**Homo sapiens Transgelin (TAGLN) (entries 1 to 239 of 958)**

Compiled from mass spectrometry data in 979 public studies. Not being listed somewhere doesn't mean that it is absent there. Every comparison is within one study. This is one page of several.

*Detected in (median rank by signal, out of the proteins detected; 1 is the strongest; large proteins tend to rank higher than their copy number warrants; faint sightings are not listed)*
* femoral artery: #3 of 3600 (1 study)
* infrarenal aorta: #3 of 2300 (1 study)
* colon submucosa/wall: #5 of 3000 (1 study)
* HFFF2 cells: #8 of 6700 (1 study)
* osteoblasts: #9 of 7100 (1 study)
* fibroblasts (Homo sapiens with Murine respirovirus): #12 of 7300 (1 study)
* prostate: #8 of 2500 (5 studies, 5 to 52)
* olfactory neuroepithelial cells: #9 of 2900 (1 study)
* IMR-90 cells: #15 of 7500 (1 study)
* Hs68 cells: #6 of 1200 (1 study)
* coronary artery smooth muscle cells: #11 of 3600 (2 studies, 7 to 15)
* iPSC-derived endothelial cells: #20 of 6700 (1 study)
* MRC-5 cells (Homo sapiens with Simian adenovirus Y25 with Severe acute respiratory syndrome coronavirus 2): #23 of 5900 (1 study)
* bone marrow mesenchymal progenitor cells: #18 of 3500 (1 study)
* KURAMOCHI cells: #22 of 5100 (1 study)
* SaOS-2 cells: #26 of 7000 (1 study)
* umbilical artery: #7 of 500 (1 study)
* bone marrow mesenchymal stem cells: #22 of 4000 (3 studies, 13 to 89)
* kidney tubular epithelial cells: #35 of 9200 (1 study)
* uterosacral ligament: #11 of 870 (1 study)
* iPSC-derived astrocytes (Homo sapiens with JC polyomavirus): #33 of 7600 (1 study)
* endometrial stromal cells: #15 of 1300 (1 study)
* appendix: #19 of 2000 (1 study)
* pancreatic tumor: #30 of 5100 (4 studies, 9 to 51)
* bone marrow mesenchymal stromal cells: #30 of 4800 (2 studies, 11 to 49)
* MRC-5 cells: #26 of 3500 (3 studies, 22 to 37)
* intracranial artery: #9 of 420 (1 study)
* HFFF-TERT fibroblasts (Homo sapiens with Vaccinia virus): #37 of 6900 (2 studies, 32 to 42)
* carotid artery: #16 of 1200 (2 studies, 15 to 17)
* hepatic stellate cells: #37 of 6400 (1 study)
* coronary artery: #14 of 880 (1 study)
* seminal vesicle: #21 of 1800 (1 study)
* cardiac fibroblasts: #28 of 3200 (2 studies, 18 to 38)
* BJ-5ta cells: #40 of 6400 (1 study)
* bone marrow stromal cells: #26 of 2800 (2 studies, 4 to 49)
* menstrual blood-derived mesenchymal stem cells: #18 of 1300 (1 study)
* HFFF-TERT fibroblasts: #42 of 6900 (2 studies, 36 to 48)
* carotid atherosclerotic plaque: #28 of 3000 (2 studies, 25 to 31)
* hTERT-BJ-5ta fibroblasts: #25 of 2300 (1 study)
* HFF-1 cells (Homo sapiens with Monkeypox virus): #29 of 3000 (1 study)
* thoracic aorta: #44 of 6800 (1 study)
* meibomian gland carcinoma cells: #33 of 3800 (1 study)
* bone marrow stromal stem cells: #33 of 3700 (1 study)
* skin fibroblasts: #35 of 4100 (9 studies, middle half 27 to 75)
* fibroblastic foci: #24 of 2000 (2 studies, 11 to 38)
* colorectal tumor: #35 of 4000 (5 studies, 21 to 180)
* HFF-1 cells: #38 of 4700 (4 studies, 14 to 260)
* left atrium: #41 of 5300 (1 study)
* pancreatic tumor stroma: #25 of 1900 (1 study)
* mesangial cells: #48 of 6800 (1 study)
* adipose-derived stem cells: #35 of 3100 (1 study)
* podocytes: #33 of 2700 (2 studies, 19 to 47)
* cholangiocytes: #58 of 7500 (1 study)
* colon mucosa: #42 of 3700 (4 studies, 9 to 120)
* pancreatic stroma: #32 of 2000 (1 study)
* BJ fibroblasts: #36 of 2500 (1 study)
* Hs 578T cells: #55 of 5600 (2 studies, 27 to 83)
* visceral adipose tissue: #37 of 2300 (3 studies, 25 to 190)
* SGBS preadipocytes: #40 of 2600 (1 study)
* fibroblasts: #61 of 5700 (6 studies, 12 to 270)
* myoblasts (Homo sapiens with Zika virus): #47 of 3300 (1 study)
* dental pulp stem cells: #55 of 4400 (1 study)
* mesenchymal stem cells: #58 of 4800 (4 studies, 8 to 640)
* dermal fibroblasts: #62 of 5300 (10 studies, middle half 44 to 110)
* jejunum: #11 of 160 (1 study)
* SK-N-SH cells (Homo sapiens with West Nile virus): #49 of 3200 (1 study)
* arterial media: #23 of 670 (1 study)
* tumor: #72 of 6200 (1 study)
* astrocytes: #58 of 4000 (3 studies, 31 to 69)
* ARPE-19 cells: #76 of 6600 (2 studies, 60 to 92)
* myoblasts: #48 of 2700 (2 studies, 47 to 50)
* synovial membrane: #80 of 7000 (1 study)
* hepatocyte-like cells: #56 of 3300 (1 study)
* occipital artery: #65 of 4200 (1 study)
* paraganglioma: #59 of 3500 (1 study)
* synovial fibroblasts: #47 of 2200 (3 studies, 22 to 72)
* HFF-1 cells (Homo sapiens with Human betaherpesvirus 5): #72 of 5100 (1 study)
* cancer-associated fibroblasts: #83 of 6700 (2 studies, 9 to 160)
* lung: #57 of 3100 (11 studies, middle half 46 to 87)
* colon: #54 of 2700 (11 studies, middle half 13 to 130)
* kidney tubulointerstitium: #86 of 6800 (1 study)
* SK-N-SH cells (Homo sapiens with Japanese encephalitis virus): #59 of 3200 (1 study)
* lung tumor: #72 of 4700 (5 studies, 53 to 240)
* AGS cells: #76 of 5300 (3 studies, 72 to 170)
* temporal artery: #68 of 4200 (1 study)
* liver metastasis: #89 of 7000 (1 study)
* astrocytes (Homo sapiens with Severe acute respiratory syndrome coronavirus 2): #81 of 5600 (1 study)
* TIG-3 cells: #89 of 6700 (1 study)
* iPSC-derived myoblasts: #83 of 5700 (1 study)
* RCC4 cells: #89 of 6300 (1 study)
* valve interstitial cells: #98 of 7600 (1 study)
* adrenal gland: #90 of 6300 (3 studies, 73 to 540)
* HFFF-TERT fibroblasts (Homo sapiens with Human betaherpesvirus 5): #96 of 7000 (2 studies, 47 to 150)
* WI-38 cells: #58 of 2500 (1 study)
* gastric tumor stroma: #47 of 1500 (1 study)
* spleen: #68 of 3200 (1 study)
* rectal cancer: #76 of 4000 (1 study)
* HFFF-TERT fibroblasts (Homo sapiens with human cytomegalovirus): #95 of 5800 (1 study)
* breast lobules: #38 of 900 (1 study)
* olfactory mucosa: #76 of 3300 (1 study)
* pancreatic neuroendocrine neoplasm: #110 of 7000 (1 study)
* AC16 cells (Homo sapiens with Severe acute respiratory syndrome coronavirus 2): #88 of 4400 (1 study)
* pancreatic stellate cells: #68 of 2600 (2 studies, 48 to 89)
* astrocytes (Homo sapiens with Human immunodeficiency virus 1 with Severe acute respiratory syndrome coronavirus 2): #100 of 5600 (1 study)
* cortex-derived Silk-Ovarioids: #33 of 580 (1 study)
* ovarian tumor: #120 of 7300 (3 studies, 63 to 470)
* foreskin fibroblasts: #76 of 3000 (3 studies, 35 to 170)
* endometrium: #88 of 4000 (1 study)
* HLE-B3 cells: #96 of 4600 (1 study)
* HPNE cells: #74 of 2600 (2 studies, 31 to 120)
* aortic valve: #89 of 3800 (1 study)
* trophectoderm stem cells: #79 of 3000 (1 study)
* medulla-derived Silk-Ovarioids: #35 of 580 (1 study)
* epithelium overlying fibroblastic foci: #74 of 2500 (1 study)
* Burkitt lymphoma tumor: #100 of 4900 (1 study)
* nasal mucosa: #74 of 2400 (2 studies, 48 to 100)
* jejunal mucosa: #120 of 6400 (1 study)
* SK-N-SH cells (Homo sapiens with Severe acute respiratory syndrome coronavirus 2): #110 of 4600 (1 study)
* NCI-H1975 cells: #140 of 7900 (1 study)
* mature scar: #61 of 1400 (1 study)
* myotubes: #83 of 2500 (3 studies, 14 to 110)
* gingival fibroblasts (Homo sapiens with Human alphaherpesvirus 1): #120 of 5200 (1 study)
* mitral valve: #74 of 1900 (2 studies, 53 to 94)
* lentoid bodies: #160 of 8700 (1 study)
* SK-N-SH cells: #100 of 3300 (1 study)
* iPSC-derived cardiac cells: #150 of 6800 (1 study)
* lymph: #29 of 250 (1 study)
* outer foreskin: #45 of 600 (1 study)
* sural nerve: #56 of 920 (1 study)
* PANC-1 and stellate cell co-culture: #87 of 2200 (1 study)
* ChiPS4 cells: #120 of 3900 (1 study)
* lymph node: #86 of 2000 (1 study)
* pancreatic tumor epithelium: #110 of 3200 (1 study)
* peripheral nerve: #41 of 450 (1 study)
* embryoid bodies: #160 of 7200 (1 study)
* abdominal aorta: #48 of 600 (1 study)
* duodenum: #72 of 1300 (2 studies, 67 to 76)
* testicular peritubular cells: #100 of 2600 (2 studies, 65 to 140)
* HFFF2 cells (Homo sapiens with Human betaherpesvirus 5): #160 of 6800 (1 study)
* thyroid: #88 of 1900 (2 studies, 78 to 98)
* hTERT RPE-1 cells: #170 of 7100 (3 studies, 100 to 190)
* ascending colon: #96 of 2300 (1 study)
* osteosarcoma cells: #170 of 7100 (1 study)
* pleura: #150 of 5500 (1 study)
* anus: #100 of 2600 (1 study)
* placental villi (Homo sapiens with Zika virus): #120 of 3200 (1 study)
* adrenal medulla: #100 of 2400 (1 study)
* thyroid gland: #130 of 4000 (3 studies, 100 to 210)
* iPSC-derived cardiomyocytes: #150 of 4600 (8 studies, middle half 89 to 200)
* aortic smooth muscle cells: #160 of 5300 (1 study)
* dermis: #100 of 2300 (3 studies, 87 to 160)
* ovarian carcinoma: #150 of 4400 (1 study)
* placental villi: #130 of 3200 (1 study)
* meninges: #120 of 2800 (2 studies, 5 to 230)
* kidney: #120 of 2700 (10 studies, middle half 78 to 180)
* lymph node perfusate: #88 of 1500 (1 study)
* ileum: #140 of 3500 (1 study)
* right atrium: #170 of 5200 (2 studies, 160 to 180)
* cytotrophoblast progenitor cells: #130 of 2900 (1 study)
* breast: #120 of 2300 (6 studies, 65 to 240)
* KGN cells: #160 of 4100 (3 studies, 100 to 190)
* SW1990 cells: #210 of 7000 (1 study)
* left atrial appendage: #120 of 2200 (1 study)
* WPMY-1 cells: #140 of 3100 (1 study)
* LX-2 cells: #220 of 7300 (2 studies, 64 to 370)
* urothelial cells: #220 of 7500 (1 study)
* melanoma: #200 of 6100 (2 studies, 150 to 250)
* lung adenocarcinoma: #180 of 4800 (2 studies, 100 to 260)
* kidney perfusate: #46 of 310 (1 study)
* urothelial cells (Homo sapiens with BK polyomavirus): #230 of 7500 (1 study)
* trigeminal ganglion: #130 of 2300 (1 study)
* breast tumor: #150 of 3100 (8 studies, middle half 84 to 200)
* skin: #120 of 2000 (13 studies, middle half 94 to 180)
* HMC3 cells: #260 of 8100 (2 studies, 230 to 280)
* urinary bladder: #160 of 3100 (2 studies, 8 to 310)
* neural progenitor cells: #250 of 7300 (3 studies, 200 to 3500)
* subcutaneous adipose tissue: #170 of 3100 (4 studies, 56 to 210)
* luminal progenitor cells: #230 of 5800 (1 study)
* BT-549 cells: #240 of 5900 (4 studies, 200 to 3000)
* SK-OV-3 cells: #200 of 3900 (5 studies, 140 to 660)
* transplanted colon organoids: #220 of 4700 (1 study)
* glomeruli: #130 of 1600 (3 studies, 120 to 500)
* 1BR3-hTERT cells: #280 of 7400 (1 study)
* CHME3 cells: #210 of 3800 (1 study)
* trophoblast stem cells: #250 of 5200 (2 studies, 200 to 290)
* glomerulus: #140 of 1600 (6 studies, 100 to 250)
* RPE1 cells: #190 of 3000 (5 studies, 32 to 1100)
* hepatic progenitor cells: #210 of 3400 (1 study)
* Caco-2 cells (Homo sapiens with Severe acute respiratory syndrome coronavirus 2): #260 of 5100 (4 studies, 150 to 850)
* placenta: #140 of 1600 (3 studies, 90 to 220)
* fibroblasts (Homo sapiens with Human betaherpesvirus 5): #300 of 6900 (1 study)
* metastatic tumor: #170 of 2100 (1 study)
* proximal colon: #150 of 1600 (1 study)
* iPSC-derived neurons: #280 of 5600 (2 studies, 190 to 370)
* oral squamous cell carcinoma tissue: #150 of 1700 (1 study)
* Tig120 fibroblasts: #220 of 3500 (1 study)
* mammary gland: #120 of 950 (1 study)
* colorectal adenoma: #280 of 5200 (2 studies, 190 to 360)
* HK-2 cells (Homo sapiens with Severe acute respiratory syndrome coronavirus 2): #260 of 4300 (1 study)
* melanoma tumor: #200 of 2700 (1 study)
* fibroblasts (Homo sapiens with human cytomegalovirus): #320 of 6600 (1 study)
* chorionic villus: #100 of 680 (1 study)
* 3D bone model: #230 of 3300 (1 study)
* Caco-2 cells: #280 of 4900 (6 studies, 50 to 3500)
* exocrine pancreas parenchyma: #200 of 2500 (1 study)
* right atrial appendage: #260 of 3900 (1 study)
* H226 cells: #240 of 3100 (1 study)
* distal colon: #170 of 1600 (1 study)
* cultured breast cell line: #350 of 6900 (1 study)
* induced hepatocytes: #320 of 5900 (1 study)
* terminal ileum: #170 of 1500 (1 study)
* neural stem cells: #390 of 8400 (2 studies, 240 to 540)
* tumor interstitial fluid: #160 of 1400 (2 studies, 57 to 260)
* iPSC-derived astrocytes: #360 of 6800 (4 studies, 28 to 2200)
* dermal interstitial fluid: #160 of 1300 (1 study)
* kidney tubules: #310 of 5000 (1 study)
* low-grade serous ovarian carcinoma cell lines: #320 of 5500 (1 study)
* kidney cortex: #250 of 3100 (3 studies, 110 to 420)
* cardiac organoids: #330 of 5200 (2 studies, 200 to 460)
* stem cell-derived cardiomyocyte aggregates: #290 of 4000 (1 study)
* brown adipocytes: #250 of 3100 (1 study)
* iPSC-derived skeletal muscle cells: #160 of 1200 (1 study)
* SKOV3-IP1 cells: #360 of 6300 (1 study)
* meningioma: #150 of 1100 (3 studies, 120 to 290)
* RPTEC/TERT1 cells: #270 of 3300 (2 studies, 220 to 330)
* ERα-CALUX cells: #330 of 4700 (1 study)
* esophagus: #280 of 3400 (5 studies, 220 to 1600)
* ovary: #290 of 3600 (2 studies, 82 to 500)
* inner foreskin: #120 of 580 (1 study)
* left ventricle: #360 of 5000 (5 studies, 200 to 470)
* dorsolateral prefrontal cortex: #270 of 2800 (1 study)
* interventricular septum: #390 of 5400 (1 study)
* bile duct: #280 of 2800 (2 studies, 95 to 470)
* liver endothelial cells: #500 of 8400 (1 study)
* cancer cell lines: #470 of 7300 (1 study)
* head and neck squamous cell carcinoma tumor: #530 of 9200 (1 study)
* NCH82 cells: #280 of 2600 (1 study)
* oral squamous cell carcinoma: #380 of 4600 (1 study)
* skeletal muscle myotubes: #330 of 3400 (2 studies, 240 to 420)